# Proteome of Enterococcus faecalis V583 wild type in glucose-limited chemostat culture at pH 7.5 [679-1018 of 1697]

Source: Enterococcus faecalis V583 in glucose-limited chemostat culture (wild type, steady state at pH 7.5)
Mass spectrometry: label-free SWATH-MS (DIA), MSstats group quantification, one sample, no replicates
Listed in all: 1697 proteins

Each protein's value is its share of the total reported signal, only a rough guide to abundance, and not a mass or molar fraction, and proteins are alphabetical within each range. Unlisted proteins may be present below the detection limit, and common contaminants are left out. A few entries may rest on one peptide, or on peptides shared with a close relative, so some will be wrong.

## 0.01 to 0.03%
gene_name,accession,protein
aacA-aphD,P0A0C2,Bifunctional AAC/APH
acpS,Q820V0,Holo-[acyl-carrier-protein] synthase
alaS,Q835J8,Alanine--tRNA ligase
argS,Q831N1,Arginine--tRNA ligase
aroC,Q834S2,Chorismate synthase
atpA,Q831A3,ATP synthase subunit alpha
atpB,Q834X8,V-type ATP synthase beta chain
atpE,Q831A0,ATP synthase subunit c
atpF,Q831A1,ATP synthase subunit b
atpG,Q831A4,ATP synthase gamma chain
atpH,Q831A2,ATP synthase subunit delta
bkdB,H7C710,"Branched-chain alpha-keto acid dehydrogenase, E1 component, beta subunit"
cadA,Q830Z1,Cd(2+)-exporting ATPase
carB,Q834E2,Carbamoyl phosphate synthase large chain
clpX,Q833M7,ATP-dependent Clp protease ATP-binding subunit ClpX
cmk,Q834T6,Cytidylate kinase
cshA,Q837J2,DEAD-box ATP-dependent RNA helicase CshA
cylM,Q838G2,CylM protein
cysS,Q839V5,Cysteine--tRNA ligase
dapF,Q838I3,Diaminopimelate epimerase
ddl,Q47758,D-alanine--D-alanine ligase
deoD-1,Q839I1,Purine nucleoside phosphorylase
dinG,Q831X1,3'-5' exonuclease DinG
dnaE,Q836R4,DNA polymerase III subunit alpha
dnaI,Q837F9,Primosomal protein DnaI
dnaN,Q839Z4,Beta sliding clamp
ecfA1,Q839D5,Energy-coupling factor transporter ATP-binding protein EcfA1
ecfA2,Q839D4,Energy-coupling factor transporter ATP-binding protein EcfA2
eda-2,Q82ZD0,2-dehydro-3-deoxyphosphogluconate aldolase/4-hydroxy-2-oxoglutarate aldolase
EF_0019,Q839Y0,"PTS system, IIB component"
EF_0030,Q839X0,"Endoribonuclease L-PSP, putative"
EF_0039,Q839W1,dUTP diphosphatase
EF_0077,Q839S9,Alkaline shock response membrane anchor protein AmaP
EF_0096,Q839R2,YheO-like protein
EF_0097,Q839R1,"Regulatory protein pfoR, putative"
EF_0127,Q839N6,Restriction endonuclease type IV Mrr domain-containing protein
EF_0157,Q839K8,Uncharacterized protein
EF_0202,Q839G7,pyridoxal kinase
EF_0236,Q839D6,"Peptidase, M20/M25/M40 family"
EF_0250,Q839C5,"Maltose O-acetyltransferase, putative"
EF_0251,Q839C4,"Transcriptional regulator, putative"
EF_0252,Q839C3,"N-acetylmuramoyl-L-alanine amidase, family 4"
EF_0294,Q838Y8,Bacterial bifunctional deaminase-reductase C-terminal domain-containing protein
EF_0314,Q838W9,Uncharacterized protein
EF_0320,Q838W3,Uncharacterized protein
EF_0322,Q838W1,DUF2815 family protein
EF_0334,Q838U9,Portal protein
EF_0354,Q838S9,"Holin, putative"
EF_0355,Q838S8,"Endolysin, putative"
EF_0358,Q838S5,Glyoxalase family protein
EF_0368,Q838R7,Aspartokinase
EF_0374,Q838R1,"Lipoprotein, putative"
EF_0395,Q838P4,"Methionine synthase, putative"
EF_0405,Q838N4,"Hydrolase, haloacid dehalogenase-like family"
EF_0417,Q838M6,Efflux RND transporter periplasmic adaptor subunit
EF_0426,Q838L8,"Gluconate 5-dehydrogenase, putative"
EF_0468,Q838I0,LemA family protein
EF_0526,H7C7B5,CylL-S protein
EF_0607,H7C7B1,ParB-like nuclease domain protein
EF_0655,Q838B7,"Nitroreductase family protein, putative"
EF_0663,Q838A9,Probable transcriptional regulatory protein EF_0663
EF_0664,Q838A8,C_GCAxxG_C_C family protein
EF_0677,Q837Z6,Phosphoglucomutase/phosphomannomutase family protein
EF_0700,Q837X5,Hemolysin
EF_0730,Q837U9,Thioredoxin domain-containing protein
EF_0737,Q837U3,"Amidase, putative"
EF_0745,Q837T5,Glyoxalase family protein
EF_0760,Q837S1,"Amino acid ABC transporter, ATP-binding protein"
EF_0761,Q837S0,"Amino acid ABC transporter, amino acid-binding/permease protein"
EF_0786,Q837P7,"Tributyrin esterase, putative"
EF_0805,Q837N1,"Amino acid ABC transporter, ATP-binding protein"
EF_0807,Q837M9,"Pheromone binding protein, putative"
EF_0819,Q837L7,GTP cyclohydrolase
EF_0822,Q837L5,"Hydrolase, haloacid dehalogenase-like family"
EF_0839,Q837J8,Oxo-acid lyase
EF_0841,Q837J6,DNA topoisomerase (ATP-hydrolyzing)
EF_0869,Q837H1,"Transcriptional regulator, Cro/CI family"
EF_0913,Q837D0,"Transposase, putative"
EF_0919,Q837C4,"Acetyltransferase, GNAT family"
EF_0947,Q836Z6,"Hydrolase, haloacid dehalogenase-like family"
EF_0957,Q836Y7,"Glycosyl hydrolase, family 65"
EF_0958,Q836Y6,"PTS system, IIABC components"
EF_0966,Q836X8,"Transcriptional regulator, MerR family"
EF_0974,Q836X0,NTP pyrophosphohydrolase MazG-like domain-containing protein
EF_1005,H7C6Z1,Manganese transport regulator
EF_1006,Q836U9,DUF4828 domain-containing protein
EF_1020,Q836T7,"Glycosyl hydrolase, family 1"
EF_1025,Q836T2,CBS domain protein
EF_1035,Q836S3,"Lipoprotein, putative"
EF_1041,Q836R7,Xanthine/uracil permease family protein
EF_1063,Q836P5,GAF domain-containing protein
EF_1118,Q836J3,"Amino acid ABC transporter, permease protein"
EF_1124,Q836I7,"Transcriptional regulator, DeoR family"
EF_1132,Q836H9,CBS domain protein
EF_1135,Q836H6,"Transporter, small conductance mechanosensitive ion channel MscS family protein"
EF_1142,Q836H0,"Hydrolase, haloacid dehalogenase-like family"
EF_1154,Q836F9,"DNA replication protein DnaD, putative"
EF_1190,Q836C5,DUF1836 domain-containing protein
EF_1191,Q836C4,DegV family protein
EF_1203,Q836B2,Putative pre-16S rRNA nuclease
EF_1215,Q836A3,Uncharacterized protein
EF_1220,Q835Z8,ABC-type quaternary amine transporter
EF_1243,Q835X5,"Glycosyl hydrolase, family 1"
EF_1244,Q835X4,"Oxidoreductase, Gfo/Idh/MocA family"
EF_1250,Q835W9,Uncharacterized protein
EF_1273,Q835U9,Ribosomal protein L7A family
EF_1311,Q835R4,Calcineurin-like phosphoesterase domain-containing protein
EF_1328,Q835P8,"Transcriptional regulator, GntR family"
EF_1348,Q835M9,"Glucan 1,6-alpha-glucosidase, putative"
EF_1359,Q835L8,phosphoenolpyruvate--glycerone phosphotransferase
EF_1363,Q835L4,Hydroxymethylglutaryl-CoA synthase
EF_1373,Q835K4,DHH family protein
EF_1389,Q835I8,"NAD-dependent formate dehydrogenase, beta subunit, putative"
EF_1403,Q835H4,CvpA family protein
EF_1437,Q835E0,Uncharacterized protein
EF_1447,Q835D0,DUF6877 domain-containing protein
EF_1460,Q835B7,LysM domain protein
EF_1487,Q834Z0,Uncharacterized protein
EF_1512,Q834W5,Transglutaminase-like domain-containing protein
EF_1524,Q834V7,DNA-binding protein
EF_1534,Q834U8,Peptidyl-prolyl cis-trans isomerase
EF_1535,Q834U7,DUF871 domain-containing protein
EF_1562,H7C796,"Phospho-2-dehydro-3-deoxyheptonate aldolase, putative"
EF_1570,Q834R9,DegV family protein
EF_1583,Q834Q7,Peptidoglycan hydrolase
EF_1587,Q834Q4,MutT/nudix family protein
EF_1633,Q834L5,Response regulator
EF_1655,Q834J5,2-dehydropantoate 2-reductase
EF_1682,Q834H0,DUF2140 family protein
EF_1698,Q834F7,NADPH-dependent FMN reductase domain protein
EF_1701,Q834F4,UPF0122 protein EF_1701
EF_1702,Q834F3,Uncharacterized protein
EF_1730,P36922,Putative Cys-tRNA(Pro)/Cys-tRNA(Cys) deacylase EbsC
EF_1734,Q834D2,UPF0154 protein EF_1734
EF_1740,Q834C6,"Penicillin-binding protein 1B, putative"
EF_1745,Q834C3,General stress protein
EF_1804,Q833X1,"PTS system, IIB component"
EF_1813,Q833W2,Sulfatase domain protein
EF_1820,Q833V6,"Histidine kinase, putative"
EF_1826,Q833V0,Alcohol dehydrogenase
EF_1844,Q833T6,Lipoprotein
EF_1921,Q833M3,Inosine-uridine preferring nucleoside hydrolase
EF_1937,Q833L0,N-acetyltransferase domain-containing protein
EF_1938,Q833K9,P-type Ca(2+) transporter
EF_1941,Q833K6,PbsX family transcriptional regulator
EF_1948,Q833K0,YdhG-like domain-containing protein
EF_1949,Q833J9,DUF2200 domain-containing protein
EF_1966,Q833I6,YitT family protein
EF_2036,Q833C8,DUF1508 domain-containing protein
EF_2042,Q833C2,SHOCT domain-containing protein
EF_2051,Q833B3,"Transcriptional regulator, GntR family"
EF_2087,Q832Y1,Holin
EF_2095,Q832X3,Uncharacterized protein
EF_2099,Q832W9,Uncharacterized protein
EF_2107,Q832W1,Uncharacterized protein
EF_2134,Q832T4,Uncharacterized protein
EF_2137,Q832T1,Uncharacterized protein
EF_2191,Q832N2,dTDP-4-dehydrorhamnose reductase
EF_2205,Q832M1,Bacterial Pleckstrin homology domain-containing protein
EF_2213,Q832L3,"PTS system, IIBC components"
EF_2219,Q832K7,Sensor histidine kinase
EF_2225,Q832K1,"Transcriptional regulator, MerR family"
EF_2227,Q832J9,"ABC transporter, ATP-binding/permease protein"
EF_2238,Q832I8,"Sugar-binding transcriptional regulator, LacI family"
EF_2273,Q832F6,"Transcriptional regulator, GntR family"
EF_2370,Q831X5,"Oxidoreductase, Gfo/Idh/MocA family"
EF_2387,Q831W0,"Chromosome partitioning ATPase, ParA family"
EF_2391,Q831V6,NifU family protein
EF_2393,Q831V4,Fe-S cluster assembly protein SufD
EF_2417,Q831T2,"Transcriptional regulator, Fur family"
EF_2419,Q831T1,"Putative pyruvate, phosphate dikinase regulatory protein 2"
EF_2433,Q831R7,Phosphoglycerate mutase family protein
EF_2441,Q831Q9,DUF47 domain-containing protein
EF_2453,Q831P7,UPF0298 protein EF_2453
EF_2478,Q831M5,TFIIB-type zinc ribbon-containing protein
EF_2479,Q831M4,TPM domain-containing protein
EF_2508,Q831J8,"Transcriptional regulator, Cro/CI family"
EF_2574,Q831D7,"Endoribonuclease L-PSP, putative"
EF_2590,Q831C1,Beta-lactamase-related domain-containing protein
EF_2655,Q830W3,Flavoprotein-related protein
EF_2656,Q830W2,Flavoprotein family protein
EF_2691,Q830T1,"1-acyl-sn-glycerol-3-phosphate acyltransferase, putative"
EF_2696,Q830S6,MutT/nudix family protein
EF_2697,Q830S5,5-bromo-4-chloroindolyl phosphate hydrolysis protein
EF_2702,Q830S0,Uncharacterized protein
EF_2761,Q830L9,PSP1 C-terminal domain-containing protein
EF_2774,Q830K7,HTH hxlR-type domain-containing protein
EF_2786,Q830J6,DUF488 domain-containing protein
EF_2787,Q830J5,Rhodanese family protein
EF_2791,Q830J1,5-formyltetrahydrofolate cyclo-ligase
EF_2802,Q830I2,Endolysin
EF_2833,Q830F4,DUF4393 domain-containing protein
EF_2852,Q830D5,"Transcriptional regulator, Cro/CI family"
EF_2857,Q830D1,Penicillin-binding protein 2B
EF_2873,Q830B7,CP-type G domain-containing protein
EF_2874,Q830B6,"Hydrolase, HAD subfamily IIIA"
EF_2901,Q82ZZ6,D-isomer specific 2-hydroxyacid dehydrogenase family protein
EF_2902,Q82ZZ5,"2',3'-cyclic-nucleotide 2'-phosphodiesterase, putative"
EF_2907,Q82ZZ0,"ABC transporter, ATP-binding protein"
EF_2916,Q82ZY1,"Hydrolase, haloacid dehalogenase-like family"
EF_2917,Q82ZY0,UDP-N-acetylglucosamine 2-epimerase (non-hydrolyzing)
EF_2972,Q82ZS6,Amidinotransferase family protein
EF_2975,Q82ZS3,Oxo-acid lyase
EF_2982,Q82ZR6,Phosphoglycerate mutase family protein
EF_2983,Q82ZR5,"Glutamyl-tRNA(Gln) amidotransferase, A subunit, putative"
EF_2991,Q82ZQ7,Metal-sensitive transcriptional regulator
EF_2997,Q82ZQ2,"Peptidase, M20/M25/M40 family"
EF_3003,Q82ZP7,"Lipoprotein, putative"
EF_3028,Q82ZM5,tRNA-binding domain protein
EF_3054,Q82ZK1,"Lipoprotein, putative"
EF_3079,Q82ZH8,"Acetyltransferase, GNAT family"
EF_3086,Q82ZH1,DUF1694 domain-containing protein
EF_3091,Q82ZG6,YitT family protein
EF_3129,H7C7B7,D-alanyl-D-alanine carboxypeptidase
EF_3131,Q82ZD3,YicC family protein
EF_3149,Q82ZB7,Cytoskeleton protein RodZ-like C-terminal domain-containing protein
EF_3150,Q82ZB6,"Peptidase, M16 family"
EF_3151,Q82ZB5,Peptidase M16 C-terminal domain-containing protein
EF_3158,Q82ZA8,Beta-phosphoglucomutase
EF_3168,Q82ZA1,YlbF family regulator
EF_3188,Q82Z82,WxL domain-containing protein
EF_3201,Q82Z71,OsmC/Ohr family protein
EF_3217,Q82Z57,"Helicase, putative"
EF_3218,Q82Z56,8-oxo-dGTP diphosphatase
EF_3255,Q82Z24,FAD:protein FMN transferase
EF_3257,Q82Z22,NADH:ubiquinone reductase (non-electrogenic)
EF_3280,Q82YZ9,"Peptidase, U32 family, putative"
EF_3299,Q82YY2,Sporulation initiation inhibitor protein Soj
EF_3303,Q82YX8,Oleate hydratase
EF_3305,Q82YX6,"PTS system, sorbitol-specific IIA component"
EF_3323,Q82YV9,Uncharacterized protein
EF_3326,Q82YV6,Uncharacterized protein
EF_3328,Q82YV4,"Transcriptional regulator, GntR family"
EF_3329,Q82YV3,DNA-binding response regulator
EF_A0071,Q82YR2,PemK family protein
EF_A0080,Q82YQ6,"Transcriptional regulator, UvrC family"
EF_B0005,Q82YN6,"Transcriptional regulator, Cro/CI family"
EF_B0049,Q82YJ5,"Glycosyl transferase, group 2 family protein"
EF_B0054,Q82YJ1,Uncharacterized protein
EF_B0055,Q82YJ0,"Lipoprotein, putative"
era,Q831T9,GTPase Era
ezrA,Q838R5,Septation ring formation regulator EzrA
ffh,Q834F5,Signal recognition particle protein
fmt,Q82ZD8,Methionyl-tRNA formyltransferase
fni,Q837E2,Isopentenyl-diphosphate delta-isomerase
folD,Q836W7,Bifunctional protein FolD
fsrB,P0DH69,Protein FsrB
ftsE,Q834A8,Cell division ATP-binding protein FtsE
galE-1,Q836N9,UDP-glucose 4-epimerase
galK,Q836P0,Galactokinase
gct,Q836D9,Glycerol-3-phosphate cytidylyltransferase
glcK,Q830J4,Glucokinase
glmS,Q832R7,Glutamine--fructose-6-phosphate aminotransferase [isomerizing]
glmU,Q839U1,Bifunctional protein GlmU
glpK,O34154,Glycerol kinase
gltX,Q839V7,Glutamate--tRNA ligase
glyS,Q831U3,Glycine--tRNA ligase beta subunit
gpsA,Q834C1,Glycerol-3-phosphate dehydrogenase [NAD(P)+]
gyrA,H7C793,DNA gyrase subunit A
gyrB,Q839Z1,DNA gyrase subunit B
hflX,Q832Q8,GTPase HflX
hom,Q831S8,Homoserine dehydrogenase
ispD,Q832P8,2-C-methyl-D-erythritol 4-phosphate cytidylyltransferase
kup,Q837G9,Probable potassium transport system protein Kup
lepA,Q831Z0,Elongation factor 4
lexA,Q834R0,LexA repressor
lysA,Q834X3,Diaminopimelate decarboxylase
maf,Q82ZA4,dTTP/UTP pyrophosphatase
mecA,Q830U4,Adapter protein MecA
menB,Q838K2,"1,4-dihydroxy-2-naphthoyl-CoA synthase"
mltG,Q82ZY2,Endolytic murein transglycosylase
mnmA,Q820U1,tRNA-specific 2-thiouridylase MnmA
mreC,Q82ZJ4,Cell shape-determining protein MreC
murA1,Q836E5,UDP-N-acetylglucosamine 1-carboxyvinyltransferase 1
murB,Q831L5,UDP-N-acetylenolpyruvoylglucosamine reductase
mutS2,Q835H3,Endonuclease MutS2
nfo,Q834D0,Probable endonuclease 4
nox,P37061,NADH oxidase
nrdD,Q830M6,Anaerobic ribonucleoside-triphosphate reductase
nrdE,Q838H7,Ribonucleoside-diphosphate reductase
nusA,Q835V1,Transcription termination/antitermination protein NusA
pepT-2,Q82ZH7,Peptidase T
pheS,Q836J6,Phenylalanine--tRNA ligase alpha subunit
pheT,Q836J5,Phenylalanine--tRNA ligase beta subunit
phoH,Q831T5,PhoH-like protein
plsX,Q82ZE8,Phosphate acyltransferase
polA,Q837G4,DNA polymerase I
prgZ,Q82YQ5,Pheromone binding protein
proC,Q831S6,Pyrroline-5-carboxylate reductase
proS,Q831W7,Proline--tRNA ligase
pstB2,Q834B3,Phosphate import ATP-binding protein PstB 2
purB,Q831Y4,Adenylosuccinate lyase
purC,Q833Y6,Phosphoribosylaminoimidazole-succinocarboxamide synthase
purD,Q833Z4,Phosphoribosylamine--glycine ligase
purE,Q833Y4,N5-carboxyaminoimidazole ribonucleotide mutase
purH,Q833Z3,Bifunctional purine biosynthesis protein PurH
purK-1,Q833Y5,N5-carboxyaminoimidazole ribonucleotide synthase
purL,Q833Y9,Phosphoribosylformylglycinamidine synthase subunit PurL
purQ,Q833Y8,Phosphoribosylformylglycinamidine synthase subunit PurQ
pycA,Q831P4,Pyruvate carboxylase
pyn,Q839J2,Pyrimidine-nucleoside phosphorylase
pyraA,Q834E1,Carbamoyl phosphate synthase small chain
pyrF,Q834E3,Orotidine 5'-phosphate decarboxylase
pyrK,P0DH76,"Dihydroorotate dehydrogenase B (NAD(+)), electron transfer subunit"
Q82ZE0,Q82ZE0,
rbsD,Q82ZT7,D-ribose pyranase
rbsK,Q82ZT6,Ribokinase
relA,Q833H8,GTP diphosphokinase
repB-1,H7C7A6,Replication-associated protein RepB
repB-2,Q82YP1,Replication-associated protein RepB
rex2,Q82ZW4,Redox-sensing transcriptional repressor Rex 2
ribF,Q835S8,Riboflavin biosynthesis protein
rlmH,P59732,Ribosomal RNA large subunit methyltransferase H
rnc,Q82ZG1,Ribonuclease 3
rnj,Q836D0,Ribonuclease J
rnmV,Q837A8,Ribonuclease M5
rph,Q836I9,Multifunctional fusion protein
rpiA,Q839H2,Ribose-5-phosphate isomerase A
rpmB,Q82ZE4,Large ribosomal subunit protein bL28
rpmH,Q82YU9,Large ribosomal subunit protein bL34
rpoC,Q82Z41,DNA-directed RNA polymerase subunit beta'
rpoE,Q836G6,Probable DNA-directed RNA polymerase subunit delta
rqcP,Q839B7,RQC P-site tRNA stabilizing factor
sdhA-1,Q839Q9,L-serine dehydratase
sdhB-1,Q839R0,L-serine deaminase
secG,Q830Z4,Protein-export membrane protein SecG
sepF,Q836V4,Cell division protein SepF
serS1,Q839Q8,Serine--tRNA ligase 1
smpB,P59630,SsrA-binding protein
tagU,Q836A6,Polyisoprenyl-teichoic acid--peptidoglycan teichoic acid transferase TagU
thrB,Q831T0,Homoserine kinase
thyA,Q834R3,Thymidylate synthase
topA,Q834K0,DNA topoisomerase 1
trmFO,Q834K1,Methylenetetrahydrofolate--tRNA-(uracil-5-)-methyltransferase TrmFO
trmR,Q830N8,tRNA 5-hydroxyuridine methyltransferase
trxB,Q835N8,Thioredoxin reductase
tyrS2,Q834C7,Tyrosine--tRNA ligase 2
ung,Q836Z5,Uracil-DNA glycosylase
ychF,Q82YY5,Ribosome-binding ATPase YchF
zwf,Q836V0,Glucose-6-phosphate 1-dehydrogenase